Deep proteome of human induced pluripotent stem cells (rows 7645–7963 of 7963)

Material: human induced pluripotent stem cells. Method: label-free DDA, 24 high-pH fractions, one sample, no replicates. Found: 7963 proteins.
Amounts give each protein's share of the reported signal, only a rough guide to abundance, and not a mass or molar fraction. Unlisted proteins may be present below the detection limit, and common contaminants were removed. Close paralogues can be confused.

| rank | gene | abundance (ppm) |
| --- | --- | --- |
| 7645 | SLC6A15 | 0.87 |
| 7646 | TXNDC16 | 0.87 |
| 7647 | ZNF573 | 0.86 |
| 7648 | PLEKHJ1 | 0.86 |
| 7649 | N4BP2L2 | 0.86 |
| 7650 | DISP1 | 0.86 |
| 7651 | PRADC1 | 0.86 |
| 7652 | PARP12 | 0.86 |
| 7653 | AREL1 | 0.86 |
| 7654 | NCKAP5L | 0.86 |
| 7655 | ZNF865 | 0.86 |
| 7656 | ZNF585A/ZNF585B/ZNF25/… | 0.86 |
| 7657 | SPRTN | 0.85 |
| 7658 | SPATA31H1 | 0.85 |
| 7659 | PIK3R1/PIK3R3 | 0.85 |
| 7660 | LRRC45 | 0.85 |
| 7661 | ZNF160 | 0.85 |
| 7662 | RAB3B | 0.84 |
| 7663 | TADA2B | 0.84 |
| 7664 | DISC1 | 0.84 |
| 7665 | DYNC2I2 | 0.84 |
| 7666 | CDCP1 | 0.84 |
| 7667 | ALG3 | 0.84 |
| 7668 | IRAK4 | 0.84 |
| 7669 | UCK1 | 0.84 |
| 7670 | GPM6A | 0.83 |
| 7671 | SLC19A2 | 0.83 |
| 7672 | LMCD1 | 0.83 |
| 7673 | DENND1C | 0.82 |
| 7674 | TEDC1 | 0.82 |
| 7675 | RFLNA | 0.82 |
| 7676 | MYH11 | 0.82 |
| 7677 | PPP2R3C | 0.82 |
| 7678 | USP45 | 0.82 |
| 7679 | TRIM4 | 0.82 |
| 7680 | KCTD8 | 0.81 |
| 7681 | SPRING1 | 0.81 |
| 7682 | TIGD7 | 0.81 |
| 7683 | CC2D2A | 0.81 |
| 7684 | SGK3 | 0.81 |
| 7685 | ST6GAL2 | 0.81 |
| 7686 | DNAJC6 | 0.81 |
| 7687 | ARMCX5 | 0.81 |
| 7688 | MZF1 | 0.8 |
| 7689 | USE1 | 0.8 |
| 7690 | NLGN3 | 0.8 |
| 7691 | SYTL2 | 0.8 |
| 7692 | RASGRP4 | 0.79 |
| 7693 | LRRCC1 | 0.79 |
| 7694 | PEX13 | 0.79 |
| 7695 | ITGA4 | 0.79 |
| 7696 | LRP12 | 0.79 |
| 7697 | ZNF576 | 0.79 |
| 7698 | TTBK2 | 0.79 |
| 7699 | SATB1 | 0.78 |
| 7700 | ENKD1 | 0.78 |
| 7701 | FBXO45 | 0.78 |
| 7702 | ZNF428 | 0.78 |
| 7703 | USP20 | 0.78 |
| 7704 | KBTBD11 | 0.78 |
| 7705 | ZNF124 | 0.77 |
| 7706 | GRAMD4 | 0.77 |
| 7707 | FPGT/TNNI3K | 0.77 |
| 7708 | AKAP7 | 0.77 |
| 7709 | ZBTB46 | 0.76 |
| 7710 | SEC22A | 0.76 |
| 7711 | WASHC3 | 0.76 |
| 7712 | ZNF91 | 0.76 |
| 7713 | DOLPP1 | 0.76 |
| 7714 | RET | 0.76 |
| 7715 | MXRA7 | 0.76 |
| 7716 | ATG4A | 0.76 |
| 7717 | SLC15A4 | 0.75 |
| 7718 | UNKL | 0.75 |
| 7719 | MLLT3 | 0.75 |
| 7720 | SWT1 | 0.75 |
| 7721 | CD46 | 0.74 |
| 7722 | TCEA2 | 0.74 |
| 7723 | RSRC1 | 0.74 |
| 7724 | GID4 | 0.74 |
| 7725 | CLOCK/NPAS2 | 0.74 |
| 7726 | CREB3L4 | 0.73 |
| 7727 | RNF135 | 0.73 |
| 7728 | GPRIN1 | 0.73 |
| 7729 | STBD1 | 0.73 |
| 7730 | ZNF772 | 0.73 |
| 7731 | NAPEPLD | 0.73 |
| 7732 | PDE7A | 0.72 |
| 7733 | EVI5 | 0.72 |
| 7734 | TTC39A | 0.72 |
| 7735 | NMNAT1 | 0.72 |
| 7736 | SH2B1 | 0.72 |
| 7737 | FABP6 | 0.71 |
| 7738 | SULF2 | 0.71 |
| 7739 | TNS2 | 0.71 |
| 7740 | ZNF468 | 0.71 |
| 7741 | ATG12 | 0.71 |
| 7742 | SYVN1 | 0.7 |
| 7743 | FCHSD2 | 0.7 |
| 7744 | WASF3 | 0.7 |
| 7745 | ZNF277 | 0.7 |
| 7746 | ZNF615 | 0.69 |
| 7747 | MINDY1 | 0.69 |
| 7748 | RTN1 | 0.69 |
| 7749 | ZFP3 | 0.69 |
| 7750 | GAS2L3 | 0.69 |
| 7751 | STRADB | 0.69 |
| 7752 | SENP7 | 0.68 |
| 7753 | NUDT7 | 0.68 |
| 7754 | B4GALNT4 | 0.68 |
| 7755 | SETD1B | 0.68 |
| 7756 | ADPRH | 0.68 |
| 7757 | CCDC28A | 0.68 |
| 7758 | NDRG4 | 0.67 |
| 7759 | AHI1 | 0.67 |
| 7760 | NUAK2 | 0.67 |
| 7761 | VCPKMT | 0.67 |
| 7762 | GAB2 | 0.67 |
| 7763 | WASHC2C | 0.66 |
| 7764 | BICRAL | 0.66 |
| 7765 | LRFN3 | 0.66 |
| 7766 | ZNF28 | 0.66 |
| 7767 | ZNF432 | 0.65 |
| 7768 | TBC1D8B | 0.65 |
| 7769 | PNPLA3 | 0.65 |
| 7770 | FIGN | 0.64 |
| 7771 | ZNF410 | 0.64 |
| 7772 | ABCG2 | 0.64 |
| 7773 | SPP1 | 0.64 |
| 7774 | HECW2 | 0.64 |
| 7775 | EEF2KMT/FAM86B1 | 0.63 |
| 7776 | BCAS3 | 0.63 |
| 7777 | PELI1 | 0.63 |
| 7778 | PLA2G4A | 0.63 |
| 7779 | RAD9A | 0.63 |
| 7780 | TAF1D | 0.63 |
| 7781 | ALG6 | 0.62 |
| 7782 | SIRT7 | 0.62 |
| 7783 | NAALAD2 | 0.62 |
| 7784 | TERT | 0.62 |
| 7785 | TMEM87B | 0.62 |
| 7786 | ZNF180 | 0.61 |
| 7787 | ZNF12 | 0.61 |
| 7788 | THBS1 | 0.61 |
| 7789 | TTMP | 0.61 |
| 7790 | TMCC1 | 0.6 |
| 7791 | RSBN1 | 0.6 |
| 7792 | CCND2 | 0.6 |
| 7793 | MAGEL2 | 0.59 |
| 7794 | JUND | 0.59 |
| 7795 | ATP6V0A4 | 0.59 |
| 7796 | ZNF34 | 0.58 |
| 7797 | OXSM | 0.58 |
| 7798 | ZNF816 | 0.58 |
| 7799 | STRIP2 | 0.58 |
| 7800 | ZNF23 | 0.58 |
| 7801 | PHF20L1 | 0.58 |
| 7802 | RNASET2 | 0.58 |
| 7803 | MAOB | 0.58 |
| 7804 | KCTD6 | 0.58 |
| 7805 | RNF111 | 0.57 |
| 7806 | SGO1 | 0.57 |
| 7807 | ROGDI | 0.57 |
| 7808 | HECW1 | 0.57 |
| 7809 | TMEM120A | 0.57 |
| 7810 | MRM2 | 0.56 |
| 7811 | PIK3AP1 | 0.56 |
| 7812 | SYNE4 | 0.56 |
| 7813 | BLOC1S6 | 0.56 |
| 7814 | MAN1C1 | 0.56 |
| 7815 | CELF5 | 0.56 |
| 7816 | ZNF785 | 0.55 |
| 7817 | SERINC3 | 0.55 |
| 7818 | ZNF841 | 0.55 |
| 7819 | KIAA1958 | 0.55 |
| 7820 | NPHP3 | 0.55 |
| 7821 | RNF169 | 0.55 |
| 7822 | ANKRD13C | 0.55 |
| 7823 | CELSR1 | 0.55 |
| 7824 | RAD51D | 0.55 |
| 7825 | ZNF827 | 0.55 |
| 7826 | TMEM177 | 0.55 |
| 7827 | SLC25A26 | 0.55 |
| 7828 | ZNF282 | 0.55 |
| 7829 | ZNF512B | 0.55 |
| 7830 | ZNF654 | 0.54 |
| 7831 | FBN2 | 0.54 |
| 7832 | TMEM237 | 0.54 |
| 7833 | ZNF594 | 0.54 |
| 7834 | ZMAT5 | 0.53 |
| 7835 | FASTK | 0.52 |
| 7836 | ACSS1 | 0.52 |
| 7837 | LINGO1 | 0.52 |
| 7838 | LRP5 | 0.52 |
| 7839 | ZNF211 | 0.52 |
| 7840 | ABCA1 | 0.51 |
| 7841 | FBXL20 | 0.51 |
| 7842 | AGBL5 | 0.51 |
| 7843 | CENPX | 0.51 |
| 7844 | RASGRF2 | 0.51 |
| 7845 | ARHGAP18 | 0.51 |
| 7846 | YAE1 | 0.5 |
| 7847 | TMEM222 | 0.5 |
| 7848 | TOM1L2 | 0.5 |
| 7849 | APH1A | 0.5 |
| 7850 | CPZ | 0.5 |
| 7851 | ACBD7 | 0.5 |
| 7852 | KLHL17 | 0.5 |
| 7853 | CCDC102A/KANK3 | 0.5 |
| 7854 | CSNK1G2 | 0.5 |
| 7855 | HS6ST1 | 0.5 |
| 7856 | CASKIN1 | 0.49 |
| 7857 | ZNF529 | 0.49 |
| 7858 | PCNX1 | 0.49 |
| 7859 | HPS4 | 0.49 |
| 7860 | METTL22 | 0.49 |
| 7861 | DOCK10 | 0.49 |
| 7862 | APBA3 | 0.49 |
| 7863 | FAM184A | 0.48 |
| 7864 | CEP104 | 0.48 |
| 7865 | ST3GAL6 | 0.48 |
| 7866 | ETNK2 | 0.48 |
| 7867 | ZNF620 | 0.48 |
| 7868 | DIXDC1 | 0.48 |
| 7869 | TBL1X/TBL1Y | 0.48 |
| 7870 | DENND2A | 0.48 |
| 7871 | ERN1 | 0.48 |
| 7872 | TNFRSF21 | 0.47 |
| 7873 | NIN | 0.47 |
| 7874 | RNF181 | 0.47 |
| 7875 | CHMP4C | 0.47 |
| 7876 | MTTP | 0.47 |
| 7877 | DOCK3 | 0.46 |
| 7878 | ULK4 | 0.46 |
| 7879 | RSRC2 | 0.46 |
| 7880 | AAMDC | 0.46 |
| 7881 | KDM1B | 0.46 |
| 7882 | RGMB | 0.45 |
| 7883 | MAP7D2 | 0.45 |
| 7884 | SH3GL3 | 0.45 |
| 7885 | SGPP1 | 0.44 |
| 7886 | DENND2B | 0.43 |
| 7887 | OSCP1 | 0.43 |
| 7888 | ANKRD24 | 0.43 |
| 7889 | SNRNP48 | 0.43 |
| 7890 | ST3GAL2 | 0.43 |
| 7891 | FBXL3 | 0.43 |
| 7892 | ASB13 | 0.42 |
| 7893 | PIK3CD | 0.42 |
| 7894 | ZNF611 | 0.42 |
| 7895 | A0A0G2JND7 | 0.42 |
| 7896 | MICAL2 | 0.41 |
| 7897 | TDRD7 | 0.41 |
| 7898 | MCPH1 | 0.41 |
| 7899 | ZNF236 | 0.4 |
| 7900 | ZNF543 | 0.39 |
| 7901 | TECPR1 | 0.39 |
| 7902 | DMWD | 0.39 |
| 7903 | ANKRD12 | 0.39 |
| 7904 | C9orf72 | 0.39 |
| 7905 | ZNF154 | 0.38 |
| 7906 | ZNF606 | 0.38 |
| 7907 | CFAP418 | 0.38 |
| 7908 | NPR2 | 0.37 |
| 7909 | GKAP1 | 0.37 |
| 7910 | SYTL1 | 0.37 |
| 7911 | TET3 | 0.37 |
| 7912 | MX1 | 0.36 |
| 7913 | MAN2A2 | 0.36 |
| 7914 | SNX10 | 0.36 |
| 7915 | TMBIM4 | 0.35 |
| 7916 | NEFL | 0.35 |
| 7917 | DVL1 | 0.35 |
| 7918 | FOXJ2 | 0.35 |
| 7919 | RBP7 | 0.34 |
| 7920 | AXIN2 | 0.34 |
| 7921 | BOK | 0.34 |
| 7922 | NELL2 | 0.34 |
| 7923 | SFXN3 | 0.34 |
| 7924 | MTUS1 | 0.34 |
| 7925 | SPEG | 0.33 |
| 7926 | ANKRD36B/ANKRD36 | 0.33 |
| 7927 | BNIP2 | 0.33 |
| 7928 | USP35 | 0.33 |
| 7929 | SENP5 | 0.33 |
| 7930 | ZBTB44 | 0.32 |
| 7931 | ZNF571 | 0.32 |
| 7932 | ZNF527 | 0.32 |
| 7933 | CARD10 | 0.31 |
| 7934 | ARB2A | 0.31 |
| 7935 | EXT1 | 0.31 |
| 7936 | ITGB3BP | 0.31 |
| 7937 | ZNF653 | 0.29 |
| 7938 | ESCO1 | 0.29 |
| 7939 | FURIN | 0.29 |
| 7940 | ATP8A2 | 0.28 |
| 7941 | TRPM1 | 0.27 |
| 7942 | CASP7 | 0.26 |
| 7943 | BSCL2 | 0.26 |
| 7944 | PPFIA3 | 0.26 |
| 7945 | NDN | 0.25 |
| 7946 | EFCAB14 | 0.25 |
| 7947 | RAB9B | 0.25 |
| 7948 | ZNF74 | 0.24 |
| 7949 | MCM10 | 0.24 |
| 7950 | BANP | 0.22 |
| 7951 | ATXN7L3B | 0.21 |
| 7952 | ZSWIM9 | 0.21 |
| 7953 | LRFN1 | 0.21 |
| 7954 | SLC25A23 | 0.18 |
| 7955 | EFCAB11 | 0.16 |
| 7956 | GRHL1 | 0.13 |
| 7957 | ABTB3 | 0.13 |
| 7958 | CCDC82 | 0.11 |
| 7959 | ZNF572 | 0.11 |
| 7960 | WWC1 | 0.1 |
| 7961 | KIAA1191 | 0.093 |
| 7962 | PSTK | 0.092 |
| 7963 | PRDM5 | 0.068 |